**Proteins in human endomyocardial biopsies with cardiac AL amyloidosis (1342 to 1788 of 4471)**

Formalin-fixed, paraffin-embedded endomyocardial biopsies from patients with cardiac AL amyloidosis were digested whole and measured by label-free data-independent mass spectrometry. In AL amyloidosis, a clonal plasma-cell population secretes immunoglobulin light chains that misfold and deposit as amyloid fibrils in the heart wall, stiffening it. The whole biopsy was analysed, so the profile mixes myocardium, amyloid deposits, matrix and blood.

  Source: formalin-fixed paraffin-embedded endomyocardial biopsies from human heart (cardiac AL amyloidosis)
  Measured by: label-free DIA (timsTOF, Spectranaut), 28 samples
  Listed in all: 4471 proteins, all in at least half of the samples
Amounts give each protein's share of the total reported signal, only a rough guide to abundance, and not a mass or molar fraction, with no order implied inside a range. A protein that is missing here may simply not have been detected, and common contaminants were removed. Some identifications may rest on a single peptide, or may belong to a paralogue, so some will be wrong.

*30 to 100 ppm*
symbol	description
A1BG	Alpha-1B-glycoprotein
A4GALT	Lactosylceramide 4-alpha-galactosyltransferase
ABCE1	ATP-binding cassette sub-family E member 1
ABI3BP	Target of Nesh-SH3
ACOT11	Acyl-coenzyme A thioesterase 11
ACSL3	Fatty acid CoA ligase Acsl3
ACTR2	Actin-related protein 2
ADAMTS4	A disintegrin and metalloproteinase with thrombospondin motifs 4
ADHFE1	Hydroxyacid-oxoacid transhydrogenase, mitochondrial
AGK	Acylglycerol kinase, mitochondrial
AKR1A1	Aldo-keto reductase family 1 member A1
ALDH1B1	Aldehyde dehydrogenase X, mitochondrial
ANGPTL2	Angiopoietin-related protein 2
ANKRD1	Ankyrin repeat domain-containing protein 1
ANKRD2	Ankyrin repeat domain-containing protein 2
AP2B1	AP-2 complex subunit beta
AP2M1	AP-2 complex subunit mu
APOA2	Apolipoprotein A-II
APOD	Apolipoprotein D
APOF	Apolipoprotein F
APPL1	DCC-interacting protein 13-alpha
ARCN1	Coatomer subunit delta
ARF6	ADP-ribosylation factor 6
ARHGDIB	Rho GDP-dissociation inhibitor 2
ARL2	ADP-ribosylation factor-like protein 2
ARMCX1	Armadillo repeat-containing X-linked protein 1
ARPC1A	Actin-related protein 2/3 complex subunit 1A
ARPC2	Actin-related protein 2/3 complex subunit 2
ASPH	Aspartyl/asparaginyl beta-hydroxylase
ASS1	Argininosuccinate synthase
ATP2B1	Plasma membrane calcium-transporting ATPase 1
ATP6V1E1	V-type proton ATPase subunit E 1
ATPAF1	ATP synthase mitochondrial F1 complex assembly factor 1
ATPAF2	ATP synthase mitochondrial F1 complex assembly factor 2
B2M	Beta-2-microglobulin
BAG2	BAG family molecular chaperone regulator 2
BAG6	Large proline-rich protein BAG6
BANF1	Barrier-to-autointegration factor
BCAP31	B-cell receptor-associated protein 31
BPNT1	3'(2'),5'-bisphosphate nucleotidase 1
C11orf54	Ester hydrolase C11orf54
C4B	Complement C4-B
C6	Complement component C6
CA2	Carbonic anhydrase 2
CACNA2D1	Voltage-dependent calcium channel subunit alpha-2/delta-1
CAND1	Cullin-associated NEDD8-dissociated protein 1
CAND2	Cullin-associated NEDD8-dissociated protein 2
CAV3	Caveolin-3
CBR1	Carbonyl reductase [NADPH] 1
CBR4	3-oxoacyl-[acyl-carrier-protein] reductase
CC2D1A	Coiled-coil and C2 domain-containing protein 1A
CCDC124	Coiled-coil domain-containing protein 124
CCT7	T-complex protein 1 subunit eta
CD47	Leukocyte surface antigen CD47
CD63	CD63 antigen
CES2	Cocaine esterase
CFD	Complement factor D
CHCHD2	Coiled-coil-helix-coiled-coil-helix domain-containing protein 2
CHMP4B	Charged multivesicular body protein 4b
CKAP4	Cytoskeleton-associated protein 4
CLIC5	Chloride intracellular channel protein 5
CLTA	Clathrin light chain A
CMC4	Cx9C motif-containing protein 4
CNN1	Calponin-1
CNN2	Calponin-2
CNP	2',3'-cyclic-nucleotide 3'-phosphodiesterase
COA6	Cytochrome c oxidase assembly factor 6 homolog
COASY	Bifunctional coenzyme A synthase
COG3	Conserved oligomeric Golgi complex subunit 3
COL2A1	Collagen alpha-1(II) chain
COMP	Cartilage oligomeric matrix protein
COPS4	COP9 signalosome complex subunit 4
COQ10B	Coenzyme Q-binding protein COQ10 homolog B, mitochondrial
COQ5	2-methoxy-6-polyprenyl-1,4-benzoquinol methylase, mitochondrial
CORO1B	Coronin-1B
COX20	Cytochrome c oxidase assembly protein COX20, mitochondrial
COX6A2	Cytochrome c oxidase subunit 6A2, mitochondrial
COX7A2L	Cytochrome c oxidase subunit 7A2-like, mitochondrial
COX7B	Cytochrome c oxidase subunit 7B, mitochondrial
COX8A	Cytochrome c oxidase subunit 8A, mitochondrial
CPNE1	Copine-1
CPNE5	Copine-5
CPPED1	Serine/threonine-protein phosphatase CPPED1
CPVL	Probable serine carboxypeptidase CPVL
CSRP1	Cysteine and glycine-rich protein 1
CTBP1	C-terminal-binding protein 1
CTNND1	Catenin delta-1
CTSF	Cathepsin F
CYB5A	Cytochrome b5
CYBRD1	Plasma membrane ascorbate-dependent reductase CYBRD1
CYSTM1	Cysteine-rich and transmembrane domain-containing protein 1
DAP3	Small ribosomal subunit protein mS29
DARS1	Aspartate--tRNA ligase, cytoplasmic
DCPS	m7GpppX diphosphatase
DDAH1	N(G),N(G)-dimethylarginine dimethylaminohydrolase 1
DDX20	Probable ATP-dependent RNA helicase DDX20
DHRS4	Dehydrogenase/reductase SDR family member 4
DHX9	ATP-dependent RNA helicase A
DMAC1	Distal membrane-arm assembly complex protein 1
DMTN	Dematin
DNAJC30	DnaJ homolog subfamily C member 30, mitochondrial
DNM2	Dynamin-2
DPP7	Dipeptidyl peptidase 2
DYNC1I2	Cytoplasmic dynein 1 intermediate chain 2
DYNC1LI1	Cytoplasmic dynein 1 light intermediate chain 1
DYNC1LI2	Cytoplasmic dynein 1 light intermediate chain 2
ECHDC2	Enoyl-CoA hydratase domain-containing protein 2, mitochondrial
EEF1B2	Elongation factor 1-beta
EFHD1	EF-hand domain-containing protein D1
EFTUD2	116 kDa U5 small nuclear ribonucleoprotein component
EGFLAM	Pikachurin
EGLN3	Prolyl hydroxylase EGLN3
EIF1	Eukaryotic translation initiation factor 1
EIF2S1	Eukaryotic translation initiation factor 2 subunit 1
EIF3G	Eukaryotic translation initiation factor 3 subunit G
EIF3K	Eukaryotic translation initiation factor 3 subunit K
EIF3L	Eukaryotic translation initiation factor 3 subunit L
EIF3M	Eukaryotic translation initiation factor 3 subunit M
EIF4A1	Eukaryotic initiation factor 4A-I
EIF4B	Eukaryotic translation initiation factor 4B
EIF5	Eukaryotic translation initiation factor 5
ELAVL1	ELAV-like protein 1
ELOB	Elongin-B
EMILIN2	EMILIN-2
ENDOG	Endonuclease G, mitochondrial
ENG	Endoglin
EPB41L2	Band 4.1-like protein 2
EPDR1	Mammalian ependymin-related protein 1
EPM2A	Laforin
ERH	Enhancer of rudimentary homolog
ESYT1	Extended synaptotagmin-1
ESYT2	Extended synaptotagmin-2
ETF1	Eukaryotic peptide chain release factor subunit 1
EWSR1	RNA-binding protein EWS
EXOG	Nuclease EXOG, mitochondrial
FAM210A	Protein FAM210A
FDX1	Adrenodoxin, mitochondrial
FECH	Ferrochelatase, mitochondrial
FKBP9	Peptidyl-prolyl cis-trans isomerase FKBP9
FLII	Protein flightless-1 homolog
FLOT2	Flotillin-2
FLT1	Vascular endothelial growth factor receptor 1
FTL	Ferritin light chain
GAA	Lysosomal alpha-glucosidase
GAL3ST4	Galactose-3-O-sulfotransferase 4
GGT5	Glutathione hydrolase 5 proenzyme
GJA1	Gap junction alpha-1 protein
GK	Glycerol kinase
GLOD4	Glyoxalase domain-containing protein 4
GLRX5	Glutaredoxin-related protein 5, mitochondrial
GNL1	Guanine nucleotide-binding protein-like 1
GPD2	Glycerol-3-phosphate dehydrogenase, mitochondrial
GPS1	COP9 signalosome complex subunit 1
GPX4	Phospholipid hydroperoxide glutathione peroxidase GPX4
GRAMD4	GRAM domain-containing protein 4
GSTM1	Glutathione S-transferase Mu 1
GSTT1	Glutathione S-transferase theta-1
GSTZ1	Maleylacetoacetate isomerase
H1-3	Histone H1.3
HDAC1	Histone deacetylase 1
HDGFL2	Hepatoma-derived growth factor-related protein 2
HEBP1	Heme-binding protein 1
HIBCH	3-hydroxyisobutyryl-CoA hydrolase, mitochondrial
HIGD2A	HIG1 domain family member 2A, mitochondrial
HLA-DRB1	HLA class II histocompatibility antigen, DRB1 beta chain
HMCN2	Hemicentin-2
HNRNPA0	Heterogeneous nuclear ribonucleoprotein A0
HNRNPAB	Heterogeneous nuclear ribonucleoprotein A/B
HNRNPDL	Heterogeneous nuclear ribonucleoprotein D-like
HNRNPH2	Heterogeneous nuclear ribonucleoprotein H2
HNRNPL	Heterogeneous nuclear ribonucleoprotein L
HSD17B12	Very-long-chain 3-oxoacyl-CoA reductase
HSP90AB4P	Putative heat shock protein HSP 90-beta 4
IGFBP7	Insulin-like growth factor-binding protein 7
IGHM	Immunoglobulin heavy constant mu
IGHV3-23	Immunoglobulin heavy variable 3-23
IGLV1-47	Immunoglobulin lambda variable 1-47
IGLV1-51	Immunoglobulin lambda variable 1-51
IGLV3-10	Immunoglobulin lambda variable 3-10
ILF2	Interleukin enhancer-binding factor 2
ILF3	Interleukin enhancer-binding factor 3
ILVBL	2-hydroxyacyl-CoA lyase 2
IQGAP1	Ras GTPase-activating-like protein IQGAP1
ISCA2	Iron-sulfur cluster assembly 2 homolog, mitochondrial
ITM2B	Integral membrane protein 2B
KANK2	KN motif and ankyrin repeat domain-containing protein 2
KIF5B	Kinesin-1 heavy chain
KPNA3	Importin subunit alpha-4
KRT8	Keratin, type II cytoskeletal 8
LACTB	Serine beta-lactamase-like protein LACTB, mitochondrial
LACTB2	Endoribonuclease LACTB2
LAMP1	Lysosome-associated membrane glycoprotein 1
LAMTOR4	Ragulator complex protein LAMTOR4
LDAF1	Lipid droplet assembly factor 1
LEMD2	LEM domain-containing protein 2
LMAN2	Vesicular integral-membrane protein VIP36
LMCD1	LIM and cysteine-rich domains protein 1
LMOD2	Leiomodin-2
LNPEP	Leucyl-cystinyl aminopeptidase
LNPK	Endoplasmic reticulum junction formation protein lunapark
LOXL1	Lysyl oxidase homolog 1
LRG1	Leucine-rich alpha-2-glycoprotein
LSM3	U6 snRNA-associated Sm-like protein LSm3
LTA4H	Leukotriene A-4 hydrolase
MAP1B	Microtubule-associated protein 1B
MAP7D1	MAP7 domain-containing protein 1
MAPK1	Mitogen-activated protein kinase 1
MAPK14	Mitogen-activated protein kinase 14
MAPK3	Mitogen-activated protein kinase 3
MAPRE1	Microtubule-associated protein RP/EB family member 1
MAPRE2	Microtubule-associated protein RP/EB family member 2
MAPT	Microtubule-associated protein tau
MAT2A	S-adenosylmethionine synthase isoform type-2
MAT2B	Methionine adenosyltransferase 2 subunit beta
MATN2	Matrilin-2
MAVS	Mitochondrial antiviral-signaling protein
MDK	Midkine
METRNL	Meteorin-like protein
MFAP4	Microfibril-associated glycoprotein 4
MFN2	Mitofusin-2
MFSD10	Major facilitator superfamily domain-containing protein 10
MMP23B	Matrix metalloproteinase-23
MOB4	MOB-like protein phocein
MRPL12	Large ribosomal subunit protein bL12m
MRPL22	Large ribosomal subunit protein uL22m
MRPL58	Large ribosomal subunit protein mL62
MRPS27	Small ribosomal subunit protein mS27
MRRF	Ribosome-recycling factor, mitochondrial
MST1	Hepatocyte growth factor-like protein
MTCH1	Mitochondrial carrier homolog 1
MTFP1	Mitochondrial fission process protein 1
MTX1	Metaxin-1
MXRA5	Matrix-remodeling-associated protein 5
MYH11	Myosin-11
MYL7	Myosin regulatory light chain 2, atrial isoform
MYLK3	Myosin light chain kinase 3
MYO18A	Unconventional myosin-XVIIIa
MYZAP	Myocardial zonula adherens protein
NAMPT	Nicotinamide phosphoribosyltransferase
NARS1	Asparagine--tRNA ligase, cytoplasmic
NCL	Nucleolin
NDRG4	Protein NDRG4
NDUFAF4	NADH dehydrogenase [ubiquinone] 1 alpha subcomplex assembly factor 4
NDUFAF7	Protein arginine methyltransferase NDUFAF7, mitochondrial
NEK7	Serine/threonine-protein kinase Nek7
NENF	Neudesin
NFIB	Nuclear factor 1 B-type
NIBAN2	Protein Niban 2
NOL3	Nucleolar protein 3
NPM1	Nucleophosmin
NPPA	Natriuretic peptides A
NRAS	GTPase NRas
NRP1	Neuropilin-1
NSF	Vesicle-fusing ATPase
NSFL1C	NSFL1 cofactor p47
NUCB1	Nucleobindin-1
NUDT16	U8 snoRNA-decapping enzyme
OLFML1	Olfactomedin-like protein 1
OXSR1	Serine/threonine-protein kinase OSR1
PA2G4	Proliferation-associated protein 2G4
PANK4	4'-phosphopantetheine phosphatase
PARL	Presenilin-associated rhomboid-like protein, mitochondrial
PARP1	Poly [ADP-ribose] polymerase 1
PARVB	Beta-parvin
PBXIP1	Pre-B-cell leukemia transcription factor-interacting protein 1
PCBD2	Pterin-4-alpha-carbinolamine dehydratase 2
PDCD6	Programmed cell death protein 6
PDE3A	cGMP-inhibited 3',5'-cyclic phosphodiesterase 3A
PDGFB	Platelet-derived growth factor subunit B
PDGFRL	Platelet-derived growth factor receptor-like protein
PDLIM7	PDZ and LIM domain protein 7
PDPR	Pyruvate dehydrogenase phosphatase regulatory subunit, mitochondrial
PDXK	Pyridoxal kinase
PFDN1	Prefoldin subunit 1
PFDN2	Prefoldin subunit 2
PFKFB2	6-phosphofructo-2-kinase/fructose-2,6-bisphosphatase 2
PGAM5	Serine/threonine-protein phosphatase PGAM5, mitochondrial
PGD	6-phosphogluconate dehydrogenase, decarboxylating
PGLS	6-phosphogluconolactonase
PGLYRP2	N-acetylmuramoyl-L-alanine amidase
PGRMC1	Membrane-associated progesterone receptor component 1
PICALM	Phosphatidylinositol-binding clathrin assembly protein
PLIN3	Perilipin-3
PLOD1	Procollagen-lysine,2-oxoglutarate 5-dioxygenase 1
PLOD3	Multifunctional procollagen lysine hydroxylase and glycosyltransferase LH3
PLPBP	Pyridoxal phosphate homeostasis protein
POPDC1	Popeye domain-containing protein 1
PPBP	Platelet basic protein
PPFIBP2	Liprin-beta-2
PPIC	Peptidyl-prolyl cis-trans isomerase C
PPIL1	Peptidyl-prolyl cis-trans isomerase-like 1
PPP3CA	Protein phosphatase 3 catalytic subunit alpha
PPP5C	Serine/threonine-protein phosphatase 5
PRAF2	PRA1 family protein 2
PRDX4	Peroxiredoxin-4
PRKAG2	5'-AMP-activated protein kinase subunit gamma-2
PRKAR2B	cAMP-dependent protein kinase type II-beta regulatory subunit
PRKRA	Interferon-inducible double-stranded RNA-dependent protein kinase activator A
PRMT1	Protein arginine N-methyltransferase 1
PRSS23	Serine protease 23
PSIP1	PC4 and SFRS1-interacting protein
PSMA2	Proteasome subunit alpha type-2
PSMC4	26S proteasome regulatory subunit 6B
PSMC5	26S proteasome regulatory subunit 8
PSMD1	26S proteasome non-ATPase regulatory subunit 1
PSMD13	26S proteasome non-ATPase regulatory subunit 13
PSMD2	26S proteasome non-ATPase regulatory subunit 2
PSMD3	26S proteasome non-ATPase regulatory subunit 3
PSMD9	26S proteasome non-ATPase regulatory subunit 9
PSME2	Proteasome activator complex subunit 2
PSPC1	Paraspeckle component 1
PTGR2	Prostaglandin reductase 2
PTPN1	Tyrosine-protein phosphatase non-receptor type 1
PTX3	Pentraxin-related protein PTX3
QARS1	Glutamine--tRNA ligase
RAB1A	Ras-related protein Rab-1A
RAB4B	Ras-related protein Rab-4B
RAB5B	Ras-related protein Rab-5B
RAB6B	Ras-related protein Rab-6B
RAB9A	Ras-related protein Rab-9A
RAD23A	UV excision repair protein RAD23 homolog A
RAD23B	UV excision repair protein RAD23 homolog B
RALB	Ras-related protein Ral-B
RANGAP1	Ran GTPase-activating protein 1
RAP1A	Ras-related protein Rap-1A
RARS1	Arginine--tRNA ligase, cytoplasmic
RBM3	RNA-binding protein 3
RDH14	Retinol dehydrogenase 14
REXO2	Oligoribonuclease, mitochondrial
RFTN1	Raftlin
RHOA	Transforming protein RhoA
RIDA	2-iminobutanoate/2-iminopropanoate deaminase
RNASE4	Ribonuclease 4
RPL21	Large ribosomal subunit protein eL21
RPL35A	Large ribosomal subunit protein eL33
RPL36	Large ribosomal subunit protein eL36
RPL36A/RPL36AL	Large ribosomal subunit protein eL42
RPS12	Small ribosomal subunit protein eS12
RPS21	Small ribosomal subunit protein eS21
RPS26	Small ribosomal subunit protein eS26
RPS27	Small ribosomal subunit protein eS27
RPS27L	Ribosomal protein eS27-like
RPS3A	Small ribosomal subunit protein eS1
RRAD	GTP-binding protein RAD
RRAS2	Ras-related protein R-Ras2
RTN4IP1	NAD(P)H oxidoreductase RTN4IP1, mitochondrial
RUVBL1	RuvB-like 1
SACM1L	Phosphatidylinositol-3-phosphatase SAC1
SAR1B	Small COPII coat GTPase SAR1B
SARNP	SAP domain-containing ribonucleoprotein
SARS1	Serine--tRNA ligase, cytoplasmic
SCAMP3	Secretory carrier-associated membrane protein 3
SCO1	Protein SCO1 homolog, mitochondrial
SCRN2	Secernin-2
SDHC	Succinate dehydrogenase cytochrome b560 subunit, mitochondrial
SDR39U1	Epimerase family protein SDR39U1
SEC23A	Protein transport protein Sec23A
SEC31A	Protein transport protein Sec31A
SEPTIN11	Septin-11
SEPTIN9	Septin-9
SERBP1	SERPINE1 mRNA-binding protein 1
SERPINA10	Protein Z-dependent protease inhibitor
SERPINB8	Serpin B8
SET	Protein SET
SGCE	Epsilon-sarcoglycan
SH3BGRL	Adapter SH3BGRL
SH3BGRL3	SH3 domain-binding glutamic acid-rich-like protein 3
SHISA4	Protein shisa-4
SIPA1	Signal-induced proliferation-associated protein 1
SKP1	S-phase kinase-associated protein 1
SLC35A4	SLC35A4 upstream open reading frame protein
SLIT2	Slit homolog 2 protein
SNAP91	Clathrin coat assembly protein AP180
SNRPB/SNRPN	Small nuclear ribonucleoprotein-associated proteins B and B'
SNRPD2	Small nuclear ribonucleoprotein Sm D2
SNX2	Sorting nexin-2
SNX9	Sorting nexin-9
SPATA20	Spermatogenesis-associated protein 20
SPCS2	Signal peptidase complex subunit 2
SPEG	Striated muscle preferentially expressed protein kinase
SPG7	Mitochondrial inner membrane m-AAA protease component paraplegin
SPRYD4	SPRY domain-containing protein 4
SQOR	Sulfide:quinone oxidoreductase, mitochondrial
SRP14	Signal recognition particle 14 kDa protein
SRSF10	Serine/arginine-rich splicing factor 10
SRSF2	Serine/arginine-rich splicing factor 2
SSR4	Translocon-associated protein subunit delta
STRN	Striatin
STT3B	Dolichyl-diphosphooligosaccharide--protein glycosyltransferase subunit STT3B
STX12	Syntaxin-12
SULF1	Extracellular sulfatase Sulf-1
SUMO2	Small ubiquitin-related modifier 2
SUN2	SUN domain-containing protein 2
SUOX	Sulfite oxidase, mitochondrial
SURF1	Surfeit locus protein 1
SURF4	Surfeit locus protein 4
TALDO1	Transaldolase
TARDBP	TAR DNA-binding protein 43
TARS1	Threonine--tRNA ligase 1, cytoplasmic
TBCA	Tubulin-specific chaperone A
TBCB	Tubulin-folding cofactor B
TFRC	Transferrin receptor protein 1
TGFB1I1	Transforming growth factor beta-1-induced transcript 1 protein
THEM6	Protein THEM6
TIMM10	Mitochondrial import inner membrane translocase subunit Tim10
TIMM23	Mitochondrial import inner membrane translocase subunit Tim23
TIMM44	Mitochondrial import inner membrane translocase subunit TIM44
TIMM50	Mitochondrial import inner membrane translocase subunit TIM50
TJP1	Tight junction protein 1
TM7SF2	Delta(14)-sterol reductase TM7SF2
TMED9	Transmembrane emp24 domain-containing protein 9
TMEM143	Transmembrane protein 143
TMEM205	Transmembrane protein 205
TMEM245	Transmembrane protein 245
TMEM33	Transmembrane protein 33
TMOD3	Tropomodulin-3
TMPO	Lamina-associated polypeptide 2, isoform alpha
TMX2	Thioredoxin-related transmembrane protein 2
TOM1	Target of Myb1 membrane trafficking protein
TOMM20	Mitochondrial import receptor subunit TOM20 homolog
TOMM22	Mitochondrial import receptor subunit TOM22 homolog
TOMM40	Mitochondrial import receptor subunit TOM40 homolog
TOR1AIP1	Torsin-1A-interacting protein 1
TRA2A	Transformer-2 protein homolog alpha
TXNL1	Thioredoxin-like protein 1
U2AF2	Splicing factor U2AF 65 kDa subunit
UBE2K	Ubiquitin-conjugating enzyme E2 K
UBXN1	UBX domain-containing protein 1
UGGT1	UDP-glucose:glycoprotein glucosyltransferase 1
UQCC1	Ubiquinol-cytochrome c reductase complex assembly factor 1
UQCC5	Ubiquinol-cytochrome c reductase complex assembly factor 5
VAMP2	Vesicle-associated membrane protein 2
VAMP3	Vesicle-associated membrane protein 3
VARS1	Valine--tRNA ligase
VASP	Vasodilator-stimulated phosphoprotein
VMA21	Vacuolar ATPase assembly integral membrane protein VMA21
VPS26A	Vacuolar protein sorting-associated protein 26A
VPS29	Vacuolar protein sorting-associated protein 29
VPS4B	Vacuolar protein sorting-associated protein 4B
VTA1	Vacuolar protein sorting-associated protein VTA1 homolog
VWA8	von Willebrand factor A domain-containing protein 8
WARS1	Tryptophan--tRNA ligase, cytoplasmic
WDR37	WD repeat-containing protein 37
XIRP2	Xin actin-binding repeat-containing protein 2
XPNPEP1	Xaa-Pro aminopeptidase 1
XRCC5	X-ray repair cross-complementing protein 5
XYLT1	Xylosyltransferase 1